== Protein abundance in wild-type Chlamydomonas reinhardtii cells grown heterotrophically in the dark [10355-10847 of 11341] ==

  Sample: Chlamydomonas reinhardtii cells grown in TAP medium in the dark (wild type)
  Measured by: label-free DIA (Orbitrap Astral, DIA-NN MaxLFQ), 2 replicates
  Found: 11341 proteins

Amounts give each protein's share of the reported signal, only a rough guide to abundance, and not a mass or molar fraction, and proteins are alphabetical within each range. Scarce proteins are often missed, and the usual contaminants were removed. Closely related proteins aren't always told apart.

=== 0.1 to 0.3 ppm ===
CHLRE_01g000700v5 (RING-type domain-containing protein); CHLRE_01g001400v5 (Uncharacterized protein); CHLRE_01g001700v5 (Protein kinase domain-containing protein); CHLRE_01g004600v5 (RWP-RK domain-containing protein); CHLRE_01g007050v5 (Uncharacterized protein); CHLRE_01g013850v5 (Uncharacterized protein); CHLRE_01g013900v5 (Protein kinase domain-containing protein); CHLRE_01g014500v5 (Protein kinase domain-containing protein); CHLRE_01g018700v5 (EF-hand domain-containing protein); CHLRE_01g020800v5 (Uncharacterized protein); CHLRE_01g021700v5 (Guanylate cyclase domain-containing protein); CHLRE_01g029200v5 (separase); CHLRE_01g029500v5 (cGMP-dependent protein kinase); CHLRE_01g031800v5 (dolichyl-phosphate-mannose--protein mannosyltransferase); CHLRE_01g032550v5 (Sister chromatid cohesion protein); CHLRE_01g034850v5 (Uncharacterized protein); CHLRE_01g039950v5 (Major facilitator superfamily (MFS) profile domain-containing protein); CHLRE_01g040150v5 (non-specific serine/threonine protein kinase); CHLRE_01g043050v5 (VTT domain-containing protein); CHLRE_01g047300v5 (Uncharacterized protein); CHLRE_01g049100v5 (Uncharacterized protein); CHLRE_01g052750v5 (TRP C-terminal domain-containing protein); CHLRE_01g053150v5 (Glycerol-3-phosphate dehydrogenase [NAD(+)]); CHLRE_01g054300v5 (J domain-containing protein).
CHLRE_01g055404v5 (Uncharacterized protein); CHLRE_01g055436v5 (Uncharacterized protein); CHLRE_01g055500v5 (Uncharacterized protein); CHLRE_02g075950v5 (Pherophorin domain-containing protein); CHLRE_02g077061v5 (EamA domain-containing protein); CHLRE_02g080850v5 (ShKT domain-containing protein); CHLRE_02g081000v5 (Exonuclease domain-containing protein); CHLRE_02g083700v5 (Uncharacterized protein); CHLRE_02g084400v5 (Fe2OG dioxygenase domain-containing protein); CHLRE_02g085050v5 (COP1); CHLRE_02g085550v5 (Uncharacterized protein); CHLRE_02g086800v5 (Uncharacterized protein); CHLRE_02g087850v5 (Protein kinase domain-containing protein); CHLRE_02g090350v5 (Centrosomal protein of 44 kDa); CHLRE_02g095099v5 (Protein kinase domain-containing protein); CHLRE_02g095115v5 (Uncharacterized protein); CHLRE_02g095700v5 (Uncharacterized protein); CHLRE_02g101750v5 (Uncharacterized protein); CHLRE_02g103784v5 (Uncharacterized protein); CHLRE_02g105000v5 (Uncharacterized protein); CHLRE_02g107500v5 (Uncharacterized protein); CHLRE_02g111500v5 (cyclin-dependent kinase); CHLRE_02g119800v5 (E3 ubiquitin-protein ligase CHFR); CHLRE_02g147600v5 (Uncharacterized protein).
CHLRE_03g144224v5 (TFIIB-type domain-containing protein); CHLRE_03g144384v5 (Uncharacterized protein); CHLRE_03g144787v5 (Thioredoxin domain-containing protein); CHLRE_03g146107v5 (Uncharacterized protein); CHLRE_03g149400v5 (RWP-RK domain-containing protein); CHLRE_03g151150v5 (Uncharacterized protein); CHLRE_03g151550v5 (Uncharacterized protein); CHLRE_03g152425v5 (3'-5' exonuclease domain-containing protein); CHLRE_03g152750v5 (BAG domain-containing protein); CHLRE_03g156550v5 (DEP domain-containing protein); CHLRE_03g156850v5 (Guanylate cyclase domain-containing protein); CHLRE_03g159550v5 (Uncharacterized protein); CHLRE_03g161050v5 (GINS subunit domain-containing protein); CHLRE_03g166450v5 (Uncharacterized protein); CHLRE_03g167050v5 (Ketopantoate reductase C-terminal domain-containing protein); CHLRE_03g168000v5 (Uncharacterized protein); CHLRE_03g170050v5 (Uncharacterized protein); CHLRE_03g170428v5 (Uncharacterized protein); CHLRE_03g172050v5 (General transcription and DNA repair factor IIH subunit TFB4); CHLRE_03g176300v5 (DNA polymerase beta thumb domain-containing protein); CHLRE_03g176866v5 (F-box domain-containing protein); CHLRE_03g177450v5 (BFN domain-containing protein); CHLRE_03g187400v5 (Uncharacterized protein); CHLRE_03g189200v5 (Methylmalonic aciduria and homocystinuria type D protein).
CHLRE_03g190450v5 (Rab-GAP TBC domain-containing protein); CHLRE_03g191650v5 (Uncharacterized protein); CHLRE_03g191800v5 (Flagellar associated protein); CHLRE_03g193450v5 (Uncharacterized protein); CHLRE_03g198800v5 (Uncharacterized protein); CHLRE_03g201301v5 (Ankyrin repeat domain-containing protein); CHLRE_03g201500v5 (Protein FAM33A); CHLRE_03g203233v5 (Uncharacterized protein); CHLRE_03g205250v5 (Uncharacterized protein); CHLRE_03g206650v5 (Protein kinase domain-containing protein); CHLRE_03g207502v5 (S-acyltransferase); CHLRE_03g210289v5 (Uncharacterized protein); CHLRE_04g213000v5 (Protein DETOXIFICATION); CHLRE_04g219100v5 (Uncharacterized protein); CHLRE_04g219150v5 (Uncharacterized protein); CHLRE_04g219400v5 (BTB domain-containing protein); CHLRE_04g219600v5 (BTB domain-containing protein); CHLRE_04g220950v5 (Uncharacterized protein); CHLRE_04g223200v5 (Protein kinase domain-containing protein); CHLRE_04g224650v5 (Importin subunit alpha); CHLRE_04g227200v5 (Uncharacterized protein); CHLRE_04g230438v5 (Protein kinase domain-containing protein); CHLRE_05g231050v5 (RING-type domain-containing protein); CHLRE_05g234649v5 (F-box domain-containing protein).
CHLRE_05g235700v5 (Saposin B-type domain-containing protein); CHLRE_05g235950v5 (Uncharacterized protein); CHLRE_05g236039v5 (Fe2OG dioxygenase domain-containing protein); CHLRE_05g236850v5 (N-acetyltransferase domain-containing protein); CHLRE_05g240350v5 (Uncharacterized protein); CHLRE_05g241600v5 (Uncharacterized protein); CHLRE_05g244500v5 (Uncharacterized protein); CHLRE_05g248200v5 (Fungal lipase-type domain-containing protein); CHLRE_05g248300v5 (Uncharacterized protein); CHLRE_06g249850v5 (Uncharacterized protein); CHLRE_06g257600v5 (Flagellar autotomy protein); CHLRE_06g258363v5 (Uncharacterized protein); CHLRE_06g260150v5 (Methyltransferase type 11 domain-containing protein); CHLRE_06g273100v5 (Chitin-binding type-4 domain-containing protein); CHLRE_06g277300v5 (U-box domain-containing protein); CHLRE_06g277700v5 (dolichol kinase); CHLRE_06g278091v5 (Uncharacterized protein); CHLRE_06g278108v5 (Uncharacterized protein); CHLRE_06g278119v5 (AB hydrolase-1 domain-containing protein); CHLRE_06g278140v5 (Uncharacterized protein); CHLRE_06g278146v5 (Uncharacterized protein); CHLRE_06g278187v5 (RING-type domain-containing protein); CHLRE_06g278198v5 (Fe2OG dioxygenase domain-containing protein); CHLRE_06g278271v5 (Uncharacterized protein).
CHLRE_06g278650v5 (Cyclic nucleotide-binding domain-containing protein); CHLRE_06g279183v5 (Uncharacterized protein); CHLRE_06g279300v5 (Uncharacterized protein); CHLRE_06g279650v5 (Uncharacterized protein); CHLRE_06g282750v5 (BTB domain-containing protein); CHLRE_06g288450v5 (RING-type domain-containing protein); CHLRE_06g291750v5 (Uncharacterized protein); CHLRE_06g292050v5 (Peptidase M11 gametolysin domain-containing protein); CHLRE_06g295250v5 (Phosphatidic acid phosphatase type 2/haloperoxidase domain-containing protein); CHLRE_06g295826v5 (EF-hand domain-containing protein); CHLRE_06g297450v5 (Uncharacterized protein); CHLRE_06g297700v5 (Kinesin light chain); CHLRE_06g300200v5 (CBF1-interacting co-repressor CIR N-terminal domain-containing protein); CHLRE_06g300250v5 (Tubulin--tyrosine ligase-like protein 9); CHLRE_06g301000v5 (Protein kinase domain-containing protein); CHLRE_06g302150v5 (Uncharacterized protein); CHLRE_06g304050v5 (non-specific serine/threonine protein kinase); CHLRE_06g308300v5 (Cap-specific mRNA (nucleoside-2'-O-)-methyltransferase 1); CHLRE_06g309850v5 (Uncharacterized protein); CHLRE_07g314250v5 (Uncharacterized protein); CHLRE_07g315300v5 (Uncharacterized protein); CHLRE_07g315600v5 (Uncharacterized protein); CHLRE_07g316450v5 (Smr domain-containing protein); CHLRE_07g319452v5 (Pherophorin domain-containing protein).
CHLRE_07g322300v5 (Helicase ATP-binding domain-containing protein); CHLRE_07g323350v5 (Ankyrin repeat domain-containing protein); CHLRE_07g324150v5 (Uncharacterized protein); CHLRE_07g324350v5 (Uncharacterized protein); CHLRE_07g325757v5 (Uncharacterized protein); CHLRE_07g329250v5 (CobW C-terminal domain-containing protein); CHLRE_07g330400v5 (Ion transport domain-containing protein); CHLRE_07g331650v5 (Uncharacterized protein); CHLRE_07g337125v5 (Uncharacterized protein); CHLRE_07g341250v5 (F-box domain-containing protein); CHLRE_07g343200v5 (Cyclic nucleotide-binding domain-containing protein); CHLRE_07g345450v5 (Uncharacterized protein); CHLRE_08g359600v5 (Uncharacterized protein); CHLRE_08g360500v5 (ERD4-related membrane protein); CHLRE_08g364950v5 (Pherophorin domain-containing protein); CHLRE_08g372050v5 (Uncharacterized protein); CHLRE_08g376950v5 (Peptidase M11 gametolysin domain-containing protein); CHLRE_08g380800v5 (Uncharacterized protein); CHLRE_08g383500v5 (Uncharacterized protein); CHLRE_08g383800v5 (Uncharacterized protein); CHLRE_08g384650v5 (Uncharacterized protein); CHLRE_09g386161v5 (Methyltransferase FkbM domain-containing protein); CHLRE_09g387023v5 (Protein kinase domain-containing protein); CHLRE_09g387615v5 (Zinc-finger domain-containing protein).
CHLRE_09g388100v5 (Uncharacterized protein); CHLRE_09g389001v5 (J domain-containing protein); CHLRE_09g390912v5 (Uncharacterized protein); CHLRE_09g391600v5 (Uncharacterized protein); CHLRE_09g392650v5 (RING-type domain-containing protein); CHLRE_09g393062v5 (Protein kinase domain-containing protein); CHLRE_09g395547v5 (Uncharacterized protein); CHLRE_09g396661v5 (Myb-like domain-containing protein); CHLRE_09g396920v5 (Uncharacterized protein); CHLRE_09g397550v5 (Uncharacterized protein); CHLRE_09g397850v5 (Uncharacterized protein); CHLRE_09g400300v5 (Uncharacterized protein); CHLRE_09g400500v5 (Uncharacterized protein); CHLRE_09g401550v5 (EF-hand domain-containing protein); CHLRE_09g402182v5 (Uncharacterized protein); CHLRE_09g402700v5 (Cation/H+ exchanger transmembrane domain-containing protein); CHLRE_09g407400v5 (Uncharacterized protein); CHLRE_09g412787v5 (phytol kinase); CHLRE_10g419000v5 (Uncharacterized protein); CHLRE_10g420551v5 (Uncharacterized protein); CHLRE_10g426850v5 (Uncharacterized protein); CHLRE_10g427650v5 (Uncharacterized protein); CHLRE_10g428250v5 (Uncharacterized protein); CHLRE_10g429750v5 (PAS domain-containing protein).
CHLRE_10g430100v5 (EGF-like domain-containing protein); CHLRE_10g431250v5 (Guanylate cyclase domain-containing protein); CHLRE_10g432550v5 (Ion transport domain-containing protein); CHLRE_10g433550v5 (ATP-dependent DNA ligase family profile domain-containing protein); CHLRE_10g437900v5 (Uncharacterized protein); CHLRE_10g438000v5 (Uncharacterized protein); CHLRE_10g444100v5 (U-box domain-containing protein); CHLRE_10g446800v5 (Chalcone isomerase domain-containing protein); CHLRE_10g451050v5 (Uncharacterized protein); CHLRE_10g451450v5 (Protein kinase domain-containing protein); CHLRE_10g455800v5 (Uncharacterized protein); CHLRE_10g456500v5 (Uncharacterized protein); CHLRE_10g459350v5 (RAP domain-containing protein); CHLRE_10g461851v5 (S1 motif domain-containing protein); CHLRE_10g467200v5 (Serine/threonine-protein kinase ATR); CHLRE_11g467565v5 (Uncharacterized protein); CHLRE_11g467695v5 (Peptidase S1 domain-containing protein); CHLRE_11g467703v5 (Nucleolus and neural progenitor protein-like N-terminal domain-containing protein); CHLRE_11g467741v5 (Uncharacterized protein); CHLRE_11g469033v5 (Uncharacterized protein); CHLRE_11g474750v5 (Uncharacterized protein); CHLRE_11g483150v5 (Small nuclear ribonucleoprotein Prp3 C-terminal domain-containing protein); CHLRE_12g483720v5 (Uncharacterized protein); CHLRE_12g483900v5 (SLC41A/MgtE integral membrane domain-containing protein).
CHLRE_12g487900v5 (2Fe-2S ferredoxin-type domain-containing protein); CHLRE_12g496650v5 (Fatty acid hydroxylase domain-containing protein); CHLRE_12g505300v5 (Spc7 kinetochore protein domain-containing protein); CHLRE_12g508852v5 (Biotin-protein ligase N-terminal domain-containing protein); CHLRE_12g513852v5 (Uncharacterized protein); CHLRE_12g516050v5 (E3 ubiquitin-protein ligase CHFR); CHLRE_12g518350v5 (Guanylate cyclase domain-containing protein); CHLRE_12g523250v5 (Protein DETOXIFICATION); CHLRE_12g523600v5 (ubiquitinyl hydrolase 1); CHLRE_12g524050v5 (Uncharacterized protein); CHLRE_12g524250v5 (Uncharacterized protein); CHLRE_12g525600v5 (F-box domain-containing protein); CHLRE_12g528450v5 (L-aspartate oxidase); CHLRE_12g528550v5 (Steroid 5-alpha-reductase DET2); CHLRE_12g531350v5 (Zinc-finger domain-containing protein); CHLRE_12g531600v5 (Uncharacterized protein); CHLRE_12g531950v5 (Cyclic nucleotide-binding domain-containing protein); CHLRE_12g532750v5 (DNA-(apurinic or apyrimidinic site) endonuclease 2); CHLRE_12g535050v5 (Guanylate cyclase domain-containing protein); CHLRE_12g538550v5 (GATA-type domain-containing protein); CHLRE_12g546750v5 (C3H1-type domain-containing protein); CHLRE_12g548050v5 (Guanylate cyclase domain-containing protein); CHLRE_12g552851v5 (protein O-GlcNAc transferase); CHLRE_12g552950v5 (Uncharacterized protein).
CHLRE_12g553650v5 (Uncharacterized protein); CHLRE_12g554051v5 (Protein kinase domain-containing protein); CHLRE_12g556653v5 (Uncharacterized protein); CHLRE_12g557850v5 (Uncharacterized protein); CHLRE_12g558200v5 (Uncharacterized protein); CHLRE_12g558526v5 (Vint domain-containing protein); CHLRE_13g564650v5 (Uncharacterized protein); CHLRE_13g565517v5 (Uncharacterized protein); CHLRE_13g568350v5 (BZIP domain-containing protein); CHLRE_13g571050v5 (ARID domain-containing protein); CHLRE_13g574150v5 (L-2-hydroxyglutarate dehydrogenase, mitochondrial); CHLRE_13g575333v5 (HORMA domain-containing protein); CHLRE_13g578850v5 (Uncharacterized protein); CHLRE_13g583972v5 (Uncharacterized protein); CHLRE_13g584600v5 (Uncharacterized protein); CHLRE_13g588750v5 (Uncharacterized protein); CHLRE_13g591650v5 (Uncharacterized protein); CHLRE_14g613750v5 (Protein kinase domain-containing protein); CHLRE_14g616800v5 (Cilium assembly protein DZIP1 N-terminal domain-containing protein); CHLRE_14g620450v5 (F-box domain-containing protein); CHLRE_14g621050v5 (Uncharacterized protein); CHLRE_14g622901v5 (Uncharacterized protein); CHLRE_14g624600v5 (Myb-like domain-containing protein); CHLRE_14g629241v5 (Guanylate cyclase domain-containing protein).
CHLRE_14g629283v5 (tRNA-specific adenosine deaminase 1); CHLRE_14g630250v5 (Cyclin N-terminal domain-containing protein); CHLRE_14g631350v5 (Peptidase M43 pregnancy-associated plasma-A domain-containing protein); CHLRE_14g631750v5 (BZIP domain-containing protein); CHLRE_14g632400v5 (Kazal-like domain-containing protein); CHLRE_14g632791v5 (Alpha-ketoglutarate-dependent dioxygenase AlkB-like domain-containing protein); CHLRE_14g632815v5 (Uncharacterized protein); CHLRE_14g632823v5 (EGF-like domain-containing protein); CHLRE_14g633850v5 (RPA-interacting protein C-terminal domain-containing protein); CHLRE_15g635300v5 (Uncharacterized protein); CHLRE_15g640800v5 (Transcription factor TFIIIB component B'' Myb domain-containing protein); CHLRE_15g641266v5 (Sugar phosphate transporter domain-containing protein); CHLRE_16g649500v5 (Uncharacterized protein); CHLRE_16g650625v5 (Prolyl endopeptidase-like); CHLRE_16g651700v5 (Uncharacterized protein); CHLRE_16g653100v5 (Uncharacterized protein); CHLRE_16g655515v5 (Uncharacterized protein); CHLRE_16g655700v5 (Uncharacterized protein); CHLRE_16g655800v5 (Uncharacterized protein); CHLRE_16g659300v5 (Uncharacterized protein); CHLRE_16g660350v5 (Fanconi-associated nuclease); CHLRE_16g664950v5 (Uncharacterized protein); CHLRE_16g665000v5 (Proteasome maturation factor UMP1); CHLRE_16g665750v5 (Pseudouridine synthase II N-terminal domain-containing protein).
CHLRE_16g667200v5 (Uncharacterized protein); CHLRE_16g671700v5 (Guanylate cyclase domain-containing protein); CHLRE_16g671937v5 (Uncharacterized protein); CHLRE_16g673057v5 (Uncharacterized protein); CHLRE_16g673600v5 (Protein kinase domain-containing protein); CHLRE_16g674291v5 (Protein kinase domain-containing protein); CHLRE_16g674403v5 (Protein kinase domain-containing protein); CHLRE_16g675250v5 (lipoyl(octanoyl) transferase); CHLRE_16g675630v5 (Uncharacterized protein); CHLRE_16g675700v5 (BZIP domain-containing protein); CHLRE_16g676100v5 (BTB domain-containing protein); CHLRE_16g678325v5 (Saccharopine dehydrogenase NADP binding domain-containing protein); CHLRE_16g684715v5 (Dicer-like protein); CHLRE_16g686510v5 (Uncharacterized protein); CHLRE_16g687850v5 (F-box domain-containing protein); CHLRE_16g688638v5 (Guanylate cyclase domain-containing protein); CHLRE_16g692500v5 (SBP-type domain-containing protein); CHLRE_16g695550v5 (Glycosyltransferase family 92 protein); CHLRE_17g698400v5 (DUF8204 domain-containing protein); CHLRE_17g705250v5 (WSC domain-containing protein); CHLRE_17g706900v5 (Cyclic nucleotide-binding domain-containing protein); CHLRE_17g711000v5 (Uncharacterized protein); CHLRE_17g714950v5 (RING-CH-type domain-containing protein); CHLRE_17g720000v5 (Uncharacterized protein).
CHLRE_17g724450v5 (Uncharacterized protein); CHLRE_17g724800v5 (Uncharacterized protein); CHLRE_17g725900v5 (Uncharacterized protein); CHLRE_17g733300v5 (mitogen-activated protein kinase kinase kinase); CHLRE_17g740550v5 (Glycosyl transferase CAP10 domain-containing protein); CHLRE_24g755947v5 (Glycosyl transferase CAP10 domain-containing protein); CHLRE_46g760947v5 (von Hippel-Lindau disease tumour suppressor beta domain-containing protein); Cre01.g800004_4532.1.p; Cre01.g800057_4532.1.p; Cre01.g800103_4532.1.p; Cre02.g800194_4532.1.p; Cre05.g800515_4532.1.p; Cre05.g800525_4532.1.p; Cre05.g800573_4532.1.p; Cre06.g800729_4532.1.p; Cre08.g800946_4532.1.p; Cre10.g801107_4532.1.p; Cre12.g491600_4532.1.p; Cre13.g801505_4532.1.p; Cre15.g801681_4532.1.p; Cre15.g801691_4532.1.p; Cre15.g801700_4532.1.p; Cre16.g665050_4532.1.p; Cre16.g680230_4532.1.p.
Cre25.g802183_4532.1.p.

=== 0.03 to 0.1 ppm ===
CHLRE_01g003475v5 (DUF1254 domain-containing protein); CHLRE_01g022000v5 (AAA+ ATPase domain-containing protein); CHLRE_01g022283v5 (Uncharacterized protein); CHLRE_01g027764v5 (Protein DETOXIFICATION); CHLRE_01g040550v5 (Uncharacterized protein); CHLRE_01g049300v5 (Uncharacterized protein); CHLRE_01g050900v5 (Glycosyltransferase 2-like domain-containing protein); CHLRE_01g053200v5 (Uncharacterized protein); CHLRE_01g069837v5 (Cyclic nucleotide-binding domain-containing protein); CHLRE_02g080450v5 (Uncharacterized protein); CHLRE_02g082900v5 (Uncharacterized protein); CHLRE_02g088650v5 (Uncharacterized protein); CHLRE_02g093600v5 (Thioesterase domain-containing protein); CHLRE_02g095124v5 (phytol kinase); CHLRE_02g099100v5 (HECT domain-containing protein); CHLRE_02g100900v5 (MYND-type domain-containing protein); CHLRE_02g101650v5 (Uncharacterized protein); CHLRE_02g108000v5 (non-specific serine/threonine protein kinase); CHLRE_02g142100v5 (Uncharacterized protein); CHLRE_02g143500v5 (Phosphodiesterase); CHLRE_02g144650v5 (Phosphate transporter); CHLRE_03g175550v5 (EF-hand domain-containing protein); CHLRE_03g189000v5 (Uncharacterized protein); CHLRE_03g199600v5 (Uncharacterized protein); CHLRE_03g200600v5 (Kinesin motor domain-containing protein); CHLRE_03g201103v5 (Uncharacterized protein); CHLRE_03g201150v5 (TRAF-type domain-containing protein); CHLRE_03g203200v5 (Uncharacterized protein).
CHLRE_03g203457v5 (EF-hand domain-containing protein); CHLRE_03g206200v5 (Uncharacterized protein); CHLRE_03g206700v5 (Uncharacterized protein); CHLRE_03g211969v5 (Uncharacterized protein); CHLRE_04g214800v5 (Uncharacterized protein); CHLRE_04g215450v5 (Uncharacterized protein); CHLRE_05g233750v5 (Uncharacterized protein); CHLRE_05g240100v5 (Exonuclease domain-containing protein); CHLRE_05g241631v5 (MYND-type domain-containing protein); CHLRE_05g241635v5 (Helicase C-terminal domain-containing protein); CHLRE_05g243353v5 (Uncharacterized protein); CHLRE_05g244450v5 (Uncharacterized protein); CHLRE_06g249050v5 (Uncharacterized protein); CHLRE_06g269700v5 (Uncharacterized protein); CHLRE_06g270450v5 (Uncharacterized protein); CHLRE_06g275600v5 (Uncharacterized protein); CHLRE_06g278151v5 (RecA family profile 1 domain-containing protein); CHLRE_06g278174v5 (DNA recombination and repair protein Rad51-like C-terminal domain-containing protein); CHLRE_06g281526v5 (EF-hand domain-containing protein); CHLRE_06g285001v5 (Peptidase C45 hydrolase domain-containing protein); CHLRE_06g285300v5 (Major facilitator superfamily (MFS) profile domain-containing protein); CHLRE_06g286700v5 (BTB domain-containing protein); CHLRE_06g289500v5 (Uncharacterized protein); CHLRE_06g289600v5 (Uncharacterized protein); CHLRE_06g297516v5 (Uncharacterized protein); CHLRE_06g298450v5 (Uncharacterized protein); CHLRE_06g298550v5 (Flavin-containing monooxygenase); CHLRE_06g305400v5 (Uncharacterized protein).
CHLRE_07g314700v5 (FANCI solenoid 4 domain-containing protein); CHLRE_07g315450v5 (Uncharacterized protein); CHLRE_07g315850v5 (F-box domain-containing protein); CHLRE_07g316150v5 (phytol kinase); CHLRE_07g318300v5 (Cyclic nucleotide-binding domain-containing protein); CHLRE_07g321951v5 (Divalent metal cation transporter MntH); CHLRE_07g327450v5 (Uncharacterized protein); CHLRE_07g327650v5 (Peptidase M43 pregnancy-associated plasma-A domain-containing protein); CHLRE_07g335900v5 (Peptidase M14 domain-containing protein); CHLRE_07g335950v5 (BTB domain-containing protein); CHLRE_07g337350v5 (Glycosyl transferase CAP10 domain-containing protein); CHLRE_07g337700v5 (Rhodanese domain-containing protein); CHLRE_07g338602v5 (DNA polymerase eta); CHLRE_07g340000v5 (Uncharacterized protein); CHLRE_07g350700v5 (Uncharacterized protein); CHLRE_07g351200v5 (Uncharacterized protein); CHLRE_07g357250v5 (Uncharacterized protein); CHLRE_08g358553v5 (F-box domain-containing protein); CHLRE_08g358577v5 (Uncharacterized protein); CHLRE_08g359550v5 (Uncharacterized protein); CHLRE_08g360150v5 (BACK domain-containing protein); CHLRE_08g362682v5 (Uncharacterized protein); CHLRE_08g363650v5 (Uncharacterized protein); CHLRE_08g367000v5 (Uncharacterized protein); CHLRE_08g367150v5 (Major facilitator superfamily (MFS) profile domain-containing protein); CHLRE_08g373000v5 (Uncharacterized protein); CHLRE_08g376400v5 (Uncharacterized protein); CHLRE_08g383600v5 (SRCR domain-containing protein).
CHLRE_09g386800v5 (Uncharacterized protein); CHLRE_09g389000v5 (RING-CH-type domain-containing protein); CHLRE_09g390700v5 (Uncharacterized protein); CHLRE_09g391050v5 (Guanylate cyclase domain-containing protein); CHLRE_09g392393v5 (Uncharacterized protein); CHLRE_09g395732v5 (J domain-containing protein); CHLRE_09g398250v5 (Uncharacterized protein); CHLRE_09g399513v5 (Uncharacterized protein); CHLRE_09g400850v5 (Uncharacterized protein); CHLRE_09g401950v5 (Cyclic nucleotide-binding domain-containing protein); CHLRE_09g404950v5 (Uncharacterized protein); CHLRE_09g407150v5 (Cell division control protein 24 OB domain-containing protein); CHLRE_09g408900v5 (Condensin-2 complex subunit H2); CHLRE_09g412450v5 (Rad21/Rec8-like protein N-terminal domain-containing protein); CHLRE_10g434350v5 (CTR type copper ion transporter); CHLRE_10g440650v5 (Methyltransferase domain-containing protein); CHLRE_10g440800v5 (BTB domain-containing protein); CHLRE_10g448100v5 (Auxin efflux carrier); CHLRE_10g450100v5 (Cyclic nucleotide-binding domain-containing protein); CHLRE_10g458300v5 (Uncharacterized protein); CHLRE_11g468150v5 (phytol kinase); CHLRE_11g469300v5 (Uncharacterized protein); CHLRE_11g477750v5 (Uncharacterized protein); CHLRE_11g481750v5 (Pherophorin domain-containing protein); CHLRE_11g482250v5 (Uncharacterized protein); CHLRE_12g487300v5 (Cas12f1-like TNB domain-containing protein); CHLRE_12g488250v5 (Defective in cullin neddylation protein); CHLRE_12g489200v5 (AB hydrolase-1 domain-containing protein).
CHLRE_12g489350v5 (Uncharacterized protein); CHLRE_12g489900v5 (Guanylate cyclase domain-containing protein); CHLRE_12g498700v5 (Uncharacterized protein); CHLRE_12g502100v5 (Non-structural maintenance of chromosomes element 4); CHLRE_12g505000v5 (Uncharacterized protein); CHLRE_12g505050v5 (F-box domain-containing protein); CHLRE_12g513550v5 (Uncharacterized protein); CHLRE_12g521800v5 (Uncharacterized protein); CHLRE_12g529250v5 (Peptidase M43 pregnancy-associated plasma-A domain-containing protein); CHLRE_12g541700v5 (RAP domain-containing protein); CHLRE_12g548450v5 (Glycosyl transferase CAP10 domain-containing protein); CHLRE_12g551200v5 (CBM20 domain-containing protein); CHLRE_12g554450v5 (Uncharacterized protein); CHLRE_12g556350v5 (Uncharacterized protein); CHLRE_13g579000v5 (Uncharacterized protein); CHLRE_13g591000v5 (Uncharacterized protein); CHLRE_14g610300v5 (Uncharacterized protein); CHLRE_14g616000v5 (Rhodanese domain-containing protein); CHLRE_14g618776v5 (Uncharacterized protein); CHLRE_14g619900v5 (Fe2OG dioxygenase domain-containing protein); CHLRE_14g631650v5 (Uncharacterized protein); CHLRE_14g633150v5 (Uncharacterized protein); CHLRE_14g634150v5 (Protein kinase domain-containing protein); CHLRE_15g635150v5 (Uncharacterized protein); CHLRE_15g641451v5 (Uncharacterized protein); CHLRE_16g647850v5 (Uncharacterized protein); CHLRE_16g648950v5 (Uncharacterized protein); CHLRE_16g659450v5 (Alpha 1,4-glycosyltransferase domain-containing protein).
CHLRE_16g661200v5 (Globin-like protein); CHLRE_16g668250v5 (Uncharacterized protein); CHLRE_16g668650v5 (Uncharacterized protein); CHLRE_16g674152v5 (Uncharacterized protein); CHLRE_16g678300v5 (Uncharacterized protein); CHLRE_16g685600v5 (F-box domain-containing protein); CHLRE_16g689759v5 (Methyltransferase type 11 domain-containing protein); CHLRE_17g720800v5 (Uncharacterized protein); CHLRE_17g723000v5 (Uncharacterized protein); CHLRE_17g735650v5 (Uncharacterized protein); CHLRE_17g736474v5 (Pherophorin domain-containing protein); CHLRE_17g742500v5 (MYND-type domain-containing protein); CHLRE_19g750797v5 (Protein kinase domain-containing protein); Cre15.g801678_4532.1.p; Cre16.g671350_4532.1.p; Cre16.g801909_4532.1.p.